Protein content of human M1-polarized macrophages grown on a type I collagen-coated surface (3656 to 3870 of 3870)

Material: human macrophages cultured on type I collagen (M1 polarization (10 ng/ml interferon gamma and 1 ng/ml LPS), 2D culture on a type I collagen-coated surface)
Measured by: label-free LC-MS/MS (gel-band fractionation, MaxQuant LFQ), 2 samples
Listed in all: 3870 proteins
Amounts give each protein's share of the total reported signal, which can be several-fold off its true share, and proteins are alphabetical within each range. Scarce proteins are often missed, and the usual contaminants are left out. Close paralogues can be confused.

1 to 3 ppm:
gene_name	name
ABCB10	ATP-binding cassette sub-family B member 10, mitochondrial
ACAD8	Isobutyryl-CoA dehydrogenase, mitochondrial
AKAP11	A-kinase anchor protein 11
AKAP8	A-kinase anchor protein 8
APOB48R	Placenta apolipoprotein B48 receptor type 2
ARHGAP27	Rho GTPase-activating protein 27
ARID1B	AT-rich interactive domain-containing protein 1B
ARMC1	Armadillo repeat-containing protein 1
ATP1A2	Sodium/potassium-transporting ATPase subunit alpha-2
ATXN3	Ataxin-3
AVL9	Late secretory pathway protein AVL9 homolog
B3GALT6	Beta-1,3-galactosyltransferase 6
BAG5	BAG family molecular chaperone regulator 5
BAIAP2	BAR/IMD domain-containing adapter protein 2
BLTP2	Bridge-like lipid transfer protein family member 2
BLTP3B	Bridge-like lipid transfer protein family member 3B
BTAF1	TATA-binding protein-associated factor 172
C2CD2L	Phospholipid transfer protein C2CD2L
CANT1	Soluble calcium-activated nucleotidase 1
CASP10	Caspase-10
CCDC66	Coiled-coil domain-containing protein 66
CCDC9	Coiled-coil domain-containing protein 9
CCPG1	Cell cycle progression protein 1
CCRL2	C-C chemokine receptor-like 2
CD200R1	CD200R1 protein
CD2BP2	CD2 antigen cytoplasmic tail-binding protein 2
CDC40	Pre-mRNA-processing factor 17
CDC73	Parafibromin
CHLSN	Protein cholesin
CLEC16A	Protein CLEC16A
CLEC4E	C-type lectin domain family 4 member E
CNIH1	Protein cornichon homolog 1
CREBBP	CREB-binding protein
CRTC2	CREB-regulated transcription coactivator 2
CRYBG3	Very large A-kinase anchor protein
CSTF2T	Cleavage stimulation factor subunit 2 tau variant
CUL4B	Cullin-4B
CWC22	Pre-mRNA-splicing factor CWC22 homolog
DCAF1	DDB1- and CUL4-associated factor 1
DMAP1	DNA methyltransferase 1-associated protein 1
DOHH	Deoxyhypusine hydroxylase
DPP8	Dipeptidyl peptidase 8
ECM1	Extracellular matrix protein 1
EDC3	Enhancer of mRNA-decapping protein 3
EIF1AD	Probable RNA-binding protein EIF1AD
EIF2D	Eukaryotic translation initiation factor 2D
ELOVL5	Very long chain fatty acid elongase 5
EPS8	Epidermal growth factor receptor kinase substrate 8
EXOC6	Exocyst complex component 6
FCHSD1	F-BAR and double SH3 domains protein 1
FECH	Ferrochelatase, mitochondrial
FLAD1	FAD synthase
FLI1	Friend leukemia integration 1 transcription factor
FOS	Protein c-Fos
FOXK1	Forkhead box protein K1
GALNT6	Polypeptide N-acetylgalactosaminyltransferase 6
GDPD1	Lysophospholipase D GDPD1
GGCX	Vitamin K-dependent gamma-carboxylase
GLMN	Glomulin
GNL3	Guanine nucleotide-binding protein-like 3
GRSF1	G-rich sequence factor 1
GTF3C5	General transcription factor 3C polypeptide 5
GTPBP4	GTP-binding protein 4
GUF1	Translation factor GUF1, mitochondrial
HEATR3	HEAT repeat-containing protein 3
HGH1	Protein HGH1 homolog
HIF1AN	Hypoxia-inducible factor 1-alpha inhibitor
HPS3	BLOC-2 complex member HPS3
IGF2BP2	Insulin-like growth factor 2 mRNA-binding protein 2
IMP4	U3 small nucleolar ribonucleoprotein protein IMP4
INTS7	Integrator complex subunit 7
IREB2	Iron-responsive element-binding protein 2
ISY1	Pre-mRNA-splicing factor ISY1 homolog
KIAA1191	Putative monooxygenase p33MONOX
KPNA1	Importin subunit alpha-5
KPNA2	Importin subunit alpha-1
KTI12	Protein KTI12 homolog
LARP4	La-related protein 4
LARP7	La-related protein 7
LIG4	DNA ligase 4
LPA	Apolipoprotein(a)
LRMDA	Leucine-rich melanocyte differentiation-associated protein
LSM14B	Protein LSM14 homolog B
LUZP1	Leucine zipper protein 1
MADD	MAP kinase-activating death domain protein
MALT1	Mucosa-associated lymphoid tissue lymphoma translocation protein 1
MAPKAPK2	MAP kinase-activated protein kinase 2
MARCKSL1	MARCKS-related protein
MB21D2	Nucleotidyltransferase MB21D2
MCMBP	Mini-chromosome maintenance complex-binding protein
MCOLN1	Mucolipin-1
MED15	Mediator of RNA polymerase II transcription subunit 15
MED23	Mediator of RNA polymerase II transcription subunit 23
MFSD8	Major facilitator superfamily domain-containing protein 8
MOV10	Helicase MOV-10
MRPL38	Large ribosomal subunit protein mL38
MRPS10	Small ribosomal subunit protein uS10m
MRPS18B	Small ribosomal subunit protein mS40
MTF1	Metal regulatory transcription factor 1
MYH4	Myosin-4
MYO1B	Unconventional myosin-Ib
NAA16	N-alpha-acetyltransferase 16, NatA auxiliary subunit
ND5	NADH-ubiquinone oxidoreductase chain 5
NDUFS6	NADH dehydrogenase [ubiquinone] iron-sulfur protein 6, mitochondrial
NELFE	Negative elongation factor E
NLRX1	NLR family member X1
NMRAL1	NmrA-like family domain-containing protein 1
NOMO1	BOS complex subunit NOMO1
NOSIP	Nitric oxide synthase-interacting protein
NPM3	Nucleoplasmin-3
NRP2	Neuropilin-2
NXF1	Nuclear RNA export factor 1
OARD1	ADP-ribose glycohydrolase OARD1
OMA1	Metalloendopeptidase OMA1, mitochondrial
OTULIN	Ubiquitin thioesterase otulin
PCID2	PCI domain-containing protein 2
PDE4DIP	Myomegalin
PES1	Pescadillo homolog
PHIP	PH-interacting protein
PIGG	GPI ethanolamine phosphate transferase 2, catalytic subunit
PIGN	GPI ethanolamine phosphate transferase 1
PIH1D1	PIH1 domain-containing protein 1
PIK3CB	Phosphatidylinositol 4,5-bisphosphate 3-kinase catalytic subunit beta isoform
PIK3R5	Phosphoinositide 3-kinase regulatory subunit 5
PLPP3	Phospholipid phosphatase 3
POLD1	DNA polymerase delta catalytic subunit
PPOX	Protoporphyrinogen oxidase
PPP1R10	Serine/threonine-protein phosphatase 1 regulatory subunit 10
PPP1R8	Nuclear inhibitor of protein phosphatase 1
PROCR	Endothelial protein C receptor
PSME3IP1	PSME3-interacting protein
PTDSS2	Phosphatidylserine synthase 2
PTPN7	Tyrosine-protein phosphatase non-receptor type 7
PYM1	Partner of Y14 and mago
RAPGEF6	Rap guanine nucleotide exchange factor 6
RARS2	Probable arginine--tRNA ligase, mitochondrial
RELL1	RELT-like protein 1
REPS1	RalBP1-associated Eps domain-containing protein 1
RIC1	Guanine nucleotide exchange factor subunit RIC1
RINT1	RAD50-interacting protein 1
RNF121	E3 ubiquitin ligase RNF121
RNF5	E3 ubiquitin-protein ligase RNF5
RPP30	Ribonuclease P protein subunit p30
RRP12	RRP12-like protein
RWDD4	RWD domain-containing protein 4
SESN2	Sestrin-2
SF3B5	Splicing factor 3B subunit 5
SFXN4	Sideroflexin-4
SIGLEC5/SIGLEC14	Sialic acid-binding Ig-like lectin 5
SLC25A46	Mitochondrial outer membrane protein SLC25A46
SLC9A1	Sodium/hydrogen exchanger 1
SMNDC1	Survival of motor neuron-related-splicing factor 30
SPAG7	Sperm-associated antigen 7
SPESP1	Sperm equatorial segment protein 1
SRA1	Steroid receptor RNA activator 1
STAG1	Cohesin subunit SA-1
STK38L	Serine/threonine-protein kinase 38-like
SUMO1/SUMO1P1	Small ubiquitin-related modifier 1
SVIL	Supervillin
TAB2	TGF-beta-activated kinase 1 and MAP3K7-binding protein 2
TASOR	Protein TASOR
TBC1D1	TBC1 domain family member 1
TBCE	Tubulin-specific chaperone E
TBRG4	FAST kinase domain-containing protein 4
TDRD7	Tudor domain-containing protein 7
TERF2	Telomeric repeat-binding factor 2
TGFBRAP1	Transforming growth factor-beta receptor-associated protein 1
TIA1	Cytotoxic granule associated RNA binding protein TIA1
TJAP1	Tight junction-associated protein 1
TLE3	Transducin-like enhancer protein 3
TRABD	TraB domain-containing protein
TSC2	Tuberin
TSPAN15	Tetraspanin-15
TUT7	Terminal uridylyltransferase 7
UBAC1	Ubiquitin-associated domain-containing protein 1
UBAP1	Ubiquitin-associated protein 1
UBASH3B	Ubiquitin-associated and SH3 domain-containing protein B
UBE2O	(E3-independent) E2 ubiquitin-conjugating enzyme
UBE4B	Ubiquitin conjugation factor E4 B
UBFD1	Ubiquitin domain-containing protein UBFD1
USP12	Ubiquitin carboxyl-terminal hydrolase 12
UVRAG	UV radiation resistance-associated gene protein
VPS37A	Vacuolar protein sorting-associated protein 37A
VWA8	von Willebrand factor A domain-containing protein 8
WASH6P	WAS protein family homolog 6
WDR36	WD repeat-containing protein 36
WFS1	Wolframin
XAF1	XIAP-associated factor 1
ZC3H14	Zinc finger CCCH domain-containing protein 14
ZC3H15	Zinc finger CCCH domain-containing protein 15
ZNF148	Zinc finger protein 148

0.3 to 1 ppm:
symbol	protein_name
ANAPC1	Anaphase-promoting complex subunit 1
B3KW93	Sodium/potassium-transporting ATPase subunit alpha
COQ8B	Atypical kinase COQ8B, mitochondrial
CXCL5	C-X-C motif chemokine 5
ENDOD1	Endonuclease domain-containing 1 protein
EXOSC7	Exosome complex component RRP42
GTF2H1	General transcription factor IIH subunit 1
INTS11	Integrator complex subunit 11
LBP	Lipopolysaccharide-binding protein
MDC1	Mediator of DNA damage checkpoint protein 1
MINDY3	Ubiquitin carboxyl-terminal hydrolase MINDY-3
NAA30	N-alpha-acetyltransferase 30
PLS3	Plastin-3
POLR1F	DNA-directed RNA polymerase I subunit RPA43
QRSL1	Glutamyl-tRNA(Gln) amidotransferase subunit A, mitochondrial
RGS3	Regulator of G-protein signaling 3
RRP1B	Ribosomal RNA processing protein 1 homolog B
SOWAHC	Ankyrin repeat domain-containing protein SOWAHC
SPATA13	Spermatogenesis-associated protein 13
THOC1	THO complex subunit 1
TOE1	Target of EGR1 protein 1
USP16	Ubiquitin carboxyl-terminal hydrolase 16
UTP14A	U3 small nucleolar RNA-associated protein 14 homolog A
ZC3HC1	Zinc finger C3HC-type protein 1